== Whole-cell proteome of human U-2 OS osteosarcoma cells, untreated and under the unfolded protein response (1 to 335 of 7391) ==

U-2 OS is a human osteosarcoma cell line widely used in cell biology. Here whole-cell protein was profiled from cells kept under basal conditions and from cells in which the unfolded protein response was triggered. The trigger was thapsigargin, which blocks the ER calcium pump and so disrupts protein folding in the endoplasmic reticulum. The page combines both conditions into a single picture of what these cells contain.

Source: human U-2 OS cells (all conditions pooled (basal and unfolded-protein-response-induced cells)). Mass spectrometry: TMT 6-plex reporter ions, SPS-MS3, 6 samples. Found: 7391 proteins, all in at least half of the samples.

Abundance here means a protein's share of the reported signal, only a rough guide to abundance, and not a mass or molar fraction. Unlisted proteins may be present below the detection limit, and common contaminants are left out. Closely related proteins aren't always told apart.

Symbol	Name	Amount (ppm)
PLEC	Plectin	7300
AHNAK	Neuroblast differentiation-associated protein AHNAK	6800
FLNA	Filamin-A	4700
PRKDC	DNA-dependent protein kinase catalytic subunit	3300
VIM	Vimentin	3100
DYNC1H1	Cytoplasmic dynein 1 heavy chain 1	2900
MYH9	Myosin-9	2800
TLN1	Talin-1	2800
SPTAN1	Spectrin alpha chain, non-erythrocytic 1	2600
FLNB	Filamin-B	2600
FLNC	Filamin-C	2600
ENO1	Alpha-enolase	2600
CLTC	Clathrin heavy chain 1	2400
GAPDH	Glyceraldehyde-3-phosphate dehydrogenase	2300
FASN	Fatty acid synthase	2300
ANXA2	Annexin A2	2200
TPI1	Triosephosphate isomerase	2000
MKI67	Proliferation marker protein Ki-67	2000
PKM	Pyruvate kinase PKM	1900
LMNA	Prelamin-A/C	1800
SPTBN1	Spectrin beta chain, non-erythrocytic 1	1800
EEF2	Elongation factor 2	1700
MACF1	Microtubule-actin cross-linking factor 1, isoforms 1/2/3/4/5	1700
VCL	Vinculin	1600
LRPPRC	Leucine-rich PPR motif-containing protein, mitochondrial	1600
NUMA1	Nuclear mitotic apparatus protein 1	1600
HSPD1	60 kDa heat shock protein, mitochondrial	1500
GCN1	Stalled ribosome sensor GCN1	1500
XRCC6	X-ray repair cross-complementing protein 6	1500
AHNAK2	Protein AHNAK2	1500
HSPA8	Heat shock cognate 71 kDa protein	1400
UBA1	Ubiquitin-like modifier-activating enzyme 1	1400
HSPA5	Endoplasmic reticulum chaperone BiP	1400
TPR	Nucleoprotein TPR	1400
KTN1	Kinectin	1400
PDIA3	Protein disulfide-isomerase A3	1400
IQGAP1	Ras GTPase-activating-like protein IQGAP1	1300
SNRNP200	U5 small nuclear ribonucleoprotein 200 kDa helicase	1300
STIP1	Stress-induced-phosphoprotein 1	1300
SMC2	Structural maintenance of chromosomes protein 2	1300
NCL	Nucleolin	1300
MYH10	Myosin-10	1300
EIF3A	Eukaryotic translation initiation factor 3 subunit A	1300
EPRS1	Bifunctional glutamate/proline--tRNA ligase	1300
P4HB	Protein disulfide-isomerase	1300
HSP90B1	Endoplasmin	1200
VCP	Transitional endoplasmic reticulum ATPase	1200
RRBP1	Ribosome-binding protein 1	1200
MTHFD1	C-1-tetrahydrofolate synthase, cytoplasmic	1200
EEF1A1	Elongation factor 1-alpha 1	1200
CKAP5	Cytoskeleton-associated protein 5	1200
MAP4	Microtubule-associated protein 4	1200
H4C1	Histone H4	1100
CCT8	T-complex protein 1 subunit theta	1100
VARS1	Valine--tRNA ligase	1100
LGALS1	Galectin-1	1100
HSPA4	Heat shock 70 kDa protein 4	1100
HSPB1	Heat shock protein beta-1	1100
PDCD11	Protein RRP5 homolog	1100
PGK1	Phosphoglycerate kinase 1	1100
IMPDH2	Inosine-5'-monophosphate dehydrogenase 2	1100
CAD	Multifunctional protein CAD	1100
PRPF8	Pre-mRNA-processing-splicing factor 8	1100
PARP1	Poly [ADP-ribose] polymerase 1	1100
YARS1	Tyrosine--tRNA ligase, cytoplasmic	1100
PRRC2C	Protein PRRC2C	1100
NASP	Nuclear autoantigenic sperm protein	1100
GOLGB1	Golgin subfamily B member 1	1100
CSE1L	Exportin-2	1100
RANBP2	E3 SUMO-protein ligase RanBP2	1100
MAP1B	Microtubule-associated protein 1B	1100
CAND1	Cullin-associated NEDD8-dissociated protein 1	1100
DST	Dystonin	1000
FKBP4	Peptidyl-prolyl cis-trans isomerase FKBP4	1000
CCT5	T-complex protein 1 subunit epsilon	1000
HSP90AB1	Heat shock protein HSP 90-beta	1000
MCM3	DNA replication licensing factor MCM3	1000
DHX9	ATP-dependent RNA helicase A	1000
DDX21	Nucleolar RNA helicase 2	1000
HSPH1	Heat shock protein 105 kDa	980
CCT4	T-complex protein 1 subunit delta	970
TKT	Transketolase	970
SMC1A	Structural maintenance of chromosomes protein 1A	970
PDCD6IP	Programmed cell death 6-interacting protein	960
COPA	Coatomer subunit alpha	960
HEATR1	HEAT repeat-containing protein 1	950
GART	Trifunctional purine biosynthetic protein adenosine-3	950
HYOU1	Hypoxia up-regulated protein 1	940
HUWE1	E3 ubiquitin-protein ligase HUWE1	940
SF3B3	Splicing factor 3B subunit 3	940
SMC3	Structural maintenance of chromosomes protein 3	940
UBR4	E3 ubiquitin-protein ligase UBR4	930
HDLBP	Vigilin	930
NCAPD2	Condensin complex subunit 1	920
MSH6	DNA mismatch repair protein Msh6	920
RACK1	Small ribosomal subunit protein RACK1	910
LMNB1	Lamin-B1	910
SMCHD1	Structural maintenance of chromosomes flexible hinge domain-containing protein 1	910
ACTB	Actin, cytoplasmic 1	910
CALR	Calreticulin	900
ATP5F1A	ATP synthase F(1) complex subunit alpha, mitochondrial	900
ACTN4	Alpha-actinin-4	900
SMC4	Structural maintenance of chromosomes protein 4	900
TARS1	Threonine--tRNA ligase 1, cytoplasmic	890
HNRNPU	Heterogeneous nuclear ribonucleoprotein U	870
SND1	Staphylococcal nuclease domain-containing protein 1	870
LDHA	L-lactate dehydrogenase A chain	870
EEA1	Early endosome antigen 1	860
MVP	Major vault protein	860
CCT2	T-complex protein 1 subunit beta	860
RARS1	Arginine--tRNA ligase, cytoplasmic	860
CKAP4	Cytoskeleton-associated protein 4	860
RPL10A	Large ribosomal subunit protein uL1	850
HSPA9	Stress-70 protein, mitochondrial	850
RPL7A	Large ribosomal subunit protein eL8	850
NPEPPS	Puromycin-sensitive aminopeptidase	850
ACLY	ATP-citrate synthase	850
TOP2A	DNA topoisomerase 2-alpha	840
HADHA	Trifunctional enzyme subunit alpha, mitochondrial	840
HSPA1B	Heat shock 70 kDa protein 1B	830
RPS19	Small ribosomal subunit protein eS19	830
DNMT1	DNA (cytosine-5)-methyltransferase 1	820
CCT7	T-complex protein 1 subunit eta	820
CSDE1	Cold shock domain-containing protein E1	820
ATIC	Bifunctional purine biosynthesis protein ATIC	820
AARS1	Alanine--tRNA ligase, cytoplasmic	810
IARS1	Isoleucine--tRNA ligase, cytoplasmic	810
ACTN1	Alpha-actinin-1	810
PDIA4	Protein disulfide-isomerase A4	810
EIF4G1	Eukaryotic translation initiation factor 4 gamma 1	810
RPS4X	Small ribosomal subunit protein eS4, X isoform	810
DDB1	DNA damage-binding protein 1	810
ANXA6	Annexin A6	810
IPO5	Importin-5	800
XRCC5	X-ray repair cross-complementing protein 5	800
EIF5B	Eukaryotic translation initiation factor 5B	800
CCT3	T-complex protein 1 subunit gamma	790
TCP1	T-complex protein 1 subunit alpha	780
XPO1	Exportin-1	780
SF3B1	Splicing factor 3B subunit 1	780
ROCK2	Rho-associated protein kinase 2	780
HNRNPA2B1	Heterogeneous nuclear ribonucleoproteins A2/B1	770
USP9X	Ubiquitin carboxyl-terminal hydrolase 9X	770
IGF2R	Cation-independent mannose-6-phosphate receptor	770
ACACA	Acetyl-CoA carboxylase 1	770
G6PD	Glucose-6-phosphate 1-dehydrogenase	770
SEC31A	Protein transport protein Sec31A	770
PSMD2	26S proteasome non-ATPase regulatory subunit 2	770
LRRC59	Leucine-rich repeat-containing protein 59	760
ANXA5	Annexin A5	760
ANLN	Anillin	760
ANXA1	Annexin A1	760
QARS1	Glutamine--tRNA ligase	750
DCTN1	Dynactin subunit 1	750
RNF213	E3 ubiquitin-protein ligase RNF213	750
PSMD3	26S proteasome non-ATPase regulatory subunit 3	750
AKAP12	A-kinase anchor protein 12	740
SERBP1	SERPINE1 mRNA-binding protein 1	730
LRP1	Prolow-density lipoprotein receptor-related protein 1	730
NDC80	Kinetochore protein NDC80 homolog	730
NES	Nestin	730
MDN1	Midasin	730
TUFM	Elongation factor Tu, mitochondrial	730
HNRNPM	Heterogeneous nuclear ribonucleoprotein M	720
ACIN1	Apoptotic chromatin condensation inducer in the nucleus	720
CCAR2	Cell cycle and apoptosis regulator protein 2	720
CCT6A	T-complex protein 1 subunit zeta	720
DDX1	ATP-dependent RNA helicase DDX1	720
ATP5F1B	ATP synthase F(1) complex subunit beta, mitochondrial	710
NPM1	Nucleophosmin	710
GARS1	Glycine--tRNA ligase	710
TXNDC5	Thioredoxin domain-containing protein 5	710
CENPF	Centromere protein F	710
GMPS	GMP synthase [glutamine-hydrolyzing]	700
GANAB	Neutral alpha-glucosidase AB	700
ITGB1	Integrin beta-1	700
RPS3A	Small ribosomal subunit protein eS1	700
RPL4	Large ribosomal subunit protein uL4	700
KPNB1	Importin subunit beta-1	700
MATR3	Matrin-3	700
PSMD11	26S proteasome non-ATPase regulatory subunit 11	700
PDS5A	Sister chromatid cohesion protein PDS5 homolog A	700
HSPE1	10 kDa heat shock protein, mitochondrial	700
PPIB	Peptidyl-prolyl cis-trans isomerase B	690
RSL1D1	Ribosomal L1 domain-containing protein 1	690
MCM2	DNA replication licensing factor MCM2	690
EEF1G	Elongation factor 1-gamma	690
NUP214	Nuclear pore complex protein Nup214	690
PPIA	Peptidyl-prolyl cis-trans isomerase A	690
DDX46	Probable ATP-dependent RNA helicase DDX46	690
ZNF638	Zinc finger protein 638	680
KIF4A	Chromosome-associated kinesin KIF4A	680
HK1	Hexokinase-1	680
HNRNPK	Heterogeneous nuclear ribonucleoprotein K	680
MCM6	DNA replication licensing factor MCM6	680
USP7	Ubiquitin carboxyl-terminal hydrolase 7	680
MSN	Moesin	670
NUP98	Nuclear pore complex protein Nup98-Nup96	670
DDX42	ATP-dependent RNA helicase DDX42	670
GPI	Glucose-6-phosphate isomerase	670
SSB	Lupus La protein	670
CTNND1	Catenin delta-1	670
PABPC1	Polyadenylate-binding protein 1	670
COPB1	Coatomer subunit beta	670
IMMT	MICOS complex subunit MIC60	660
EPB41L2	Band 4.1-like protein 2	660
SERPINH1	Serpin H1	660
PSMC5	26S proteasome regulatory subunit 8	660
HSP90AA1	Heat shock protein HSP 90-alpha	660
P4HA1	Prolyl 4-hydroxylase subunit alpha-1	660
RANGAP1	Ran GTPase-activating protein 1	650
PGAM1	Phosphoglycerate mutase 1	650
COL1A1	Collagen alpha-1(I) chain	650
POLR2A	DNA-directed RNA polymerase II subunit RPB1	650
COL12A1	Collagen alpha-1(XII) chain	650
ESYT1	Extended synaptotagmin-1	650
EIF3L	Eukaryotic translation initiation factor 3 subunit L	650
ILF3	Interleukin enhancer-binding factor 3	650
PAICS	Bifunctional phosphoribosylaminoimidazole carboxylase/phosphoribosylaminoimidazole succinocarboxamide synthetase	650
DNM1L	Dynamin-1-like protein	650
EIF3C	Eukaryotic translation initiation factor 3 subunit C	650
PCNA	Proliferating cell nuclear antigen	640
SYNCRIP	Heterogeneous nuclear ribonucleoprotein Q	640
ITGAV	Integrin alpha-V	640
KIF5B	Kinesin-1 heavy chain	640
PSMD1	26S proteasome non-ATPase regulatory subunit 1	640
LARS1	Leucine--tRNA ligase, cytoplasmic	640
EML4	Echinoderm microtubule-associated protein-like 4	640
DARS1	Aspartate--tRNA ligase, cytoplasmic	640
EIF4G2	Eukaryotic translation initiation factor 4 gamma 2	640
WDR1	WD repeat-containing protein 1	630
PRMT1	Protein arginine N-methyltransferase 1	630
CLIC1	Chloride intracellular channel protein 1	630
MCM4	DNA replication licensing factor MCM4	620
DDX3X	ATP-dependent RNA helicase DDX3X	620
PFKP	ATP-dependent 6-phosphofructokinase, platelet type	620
PDS5B	Sister chromatid cohesion protein PDS5 homolog B	620
CANX	Calnexin	620
NOP56	Nucleolar protein 56	620
LDHB	L-lactate dehydrogenase B chain	620
CARS1	Cysteine--tRNA ligase, cytoplasmic	620
MAP1A	Microtubule-associated protein 1A	610
OPA1	Dynamin-like GTPase OPA1, mitochondrial	610
FSCN1	Fascin	610
EFTUD2	116 kDa U5 small nuclear ribonucleoprotein component	610
NNT	NAD(P) transhydrogenase, mitochondrial	610
RPL6	Large ribosomal subunit protein eL6	610
ZNF185	Zinc finger protein 185	610
MYO1C	Unconventional myosin-Ic	610
PALLD	Palladin	610
CIT	Citron Rho-interacting kinase	610
ATAD2	ATPase family AAA domain-containing protein 2	610
CAP1	Adenylyl cyclase-associated protein 1	610
PDIA6	Protein disulfide-isomerase A6	610
MSH2	DNA mismatch repair protein Msh2	610
CNOT1	CCR4-NOT transcription complex subunit 1	610
LTA4H	Leukotriene A-4 hydrolase	600
TUBB	Tubulin beta chain	600
PFAS	Phosphoribosylformylglycinamidine synthase	600
SLK	STE20-like serine/threonine-protein kinase	600
PTPN23	Tyrosine-protein phosphatase non-receptor type 23	600
GFPT1	Glutamine--fructose-6-phosphate aminotransferase [isomerizing] 1	600
RUVBL1	RuvB-like 1	600
CTNNA1	Catenin alpha-1	600
RPN1	Dolichyl-diphosphooligosaccharide--protein glycosyltransferase subunit 1	590
PA2G4	Proliferation-associated protein 2G4	590
PPP1R12A	Protein phosphatase 1 regulatory subunit 12A	590
TCOF1	Treacle protein	590
DPYSL2	Dihydropyrimidinase-related protein 2	590
YWHAZ	14-3-3 protein zeta/delta	590
DDX5	Probable ATP-dependent RNA helicase DDX5	590
EZR	Ezrin	590
PSMC2	26S proteasome regulatory subunit 7	580
HNRNPR	Heterogeneous nuclear ribonucleoprotein R	580
CFL1	Cofilin-1	580
ST13	Hsc70-interacting protein	580
NOLC1	Nucleolar and coiled-body phosphoprotein 1	580
COPB2	Coatomer subunit beta'	580
RPL7	Large ribosomal subunit protein uL30	580
UPF1	Regulator of nonsense transcripts 1	570
NAP1L1	Nucleosome assembly protein 1-like 1	570
HCFC1	Host cell factor 1	570
NUDC	Nuclear migration protein nudC	570
PRDX1	Peroxiredoxin-1	570
GOT1	Aspartate aminotransferase, cytoplasmic	570
PPA1	Inorganic pyrophosphatase	570
RPL17	Large ribosomal subunit protein uL22	570
USP5	Ubiquitin carboxyl-terminal hydrolase 5	560
MAGED2	Melanoma-associated antigen D2	560
MCM7	DNA replication licensing factor MCM7	560
ALDOA	Fructose-bisphosphate aldolase A	560
TRIO	Triple functional domain protein	560
TNKS1BP1	182 kDa tankyrase-1-binding protein	560
NAA15	N-alpha-acetyltransferase 15, NatA auxiliary subunit	560
ASNS	Asparagine synthetase [glutamine-hydrolyzing]	560
RPS3	Small ribosomal subunit protein uS3	560
SEPTIN9	Septin-9	560
RPS8	Small ribosomal subunit protein eS8	560
EIF3B	Eukaryotic translation initiation factor 3 subunit B	560
CTTN	Src substrate cortactin	550
FANCI	Fanconi anemia group I protein	550
PGD	6-phosphogluconate dehydrogenase, decarboxylating	550
KIF11	Kinesin-like protein KIF11	550
TFRC	Transferrin receptor protein 1	550
RCC2	Protein RCC2	550
ECPAS	Proteasome adapter and scaffold protein ECM29	550
PYGB	Glycogen phosphorylase, brain form	550
RPL23A	Large ribosomal subunit protein uL23	540
ACO1	Cytoplasmic aconitate hydratase	540
TRIM28	Transcription intermediary factor 1-beta	540
ATP2A2	Sarcoplasmic/endoplasmic reticulum calcium ATPase 2	540
PHB1	Prohibitin 1	540
HNRNPC	Heterogeneous nuclear ribonucleoproteins C1/C2	540
KARS1	Lysine--tRNA ligase	540
MTHFD1L	Monofunctional C1-tetrahydrofolate synthase, mitochondrial	540
KHSRP	Far upstream element-binding protein 2	540
MCMBP	Mini-chromosome maintenance complex-binding protein	530
HNRNPA1	Heterogeneous nuclear ribonucleoprotein A1	530
DNAAF5	Dynein axonemal assembly factor 5	530
EIF2S2	Eukaryotic translation initiation factor 2 subunit 2	530
UMPS	Uridine 5'-monophosphate synthase	530
MAGEA4	Melanoma-associated antigen 4	530
TRAP1	Heat shock protein 75 kDa, mitochondrial	530
NUP205	Nuclear pore complex protein Nup205	530
NSUN2	RNA cytosine C(5)-methyltransferase NSUN2	530
GDI2	Rab GDP dissociation inhibitor beta	530
SRRT	Serrate RNA effector molecule homolog	530
ACO2	Aconitate hydratase, mitochondrial	530
DHX30	ATP-dependent RNA helicase DHX30	530
MYO1B	Unconventional myosin-Ib	530
LARP1	La-related protein 1	530
NRDC	Nardilysin	530
NAT10	RNA cytidine acetyltransferase	530
RRM1	Ribonucleoside-diphosphate reductase large subunit	530
ALDH18A1	Delta-1-pyrroline-5-carboxylate synthase	520

Large cytoskeletal and adhesion scaffolds lead the list: plectin, AHNAK, filamins, talin, vinculin, spectrins and non-muscle myosin-9, alongside vimentin, which is typical of mesenchymal cells such as osteosarcoma. Glycolytic enzymes (enolase, GAPDH, triosephosphate isomerase, pyruvate kinase) and ER-resident chaperones and folding enzymes (BiP, endoplasmin, PDIA3, P4HB) also rank highly. Summed peptide signal tends to favour very large proteins, so giants like plectin, AHNAK and Ki-67 may rank higher than their copy numbers alone would justify.